# Plasmodium falciparum PF3D7_1323300 (N-alpha-acetyltransferase 40)

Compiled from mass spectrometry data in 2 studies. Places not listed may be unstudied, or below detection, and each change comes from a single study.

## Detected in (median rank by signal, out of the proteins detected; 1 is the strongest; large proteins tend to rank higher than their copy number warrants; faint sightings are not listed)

• gametocytes — rank 1800 of 4300 (1 study)
• cultured cells — rank 1900 of 4100 (1 study)
• asexual blood stage (Plasmodium falciparum with Homo sapiens) — rank 3900 of 5900 (1 study)

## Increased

• GID2 knockout vs wild type [Plasmodium falciparum parasites in cultured human red blood cells, whole cell lysate]: 2-fold (n=5)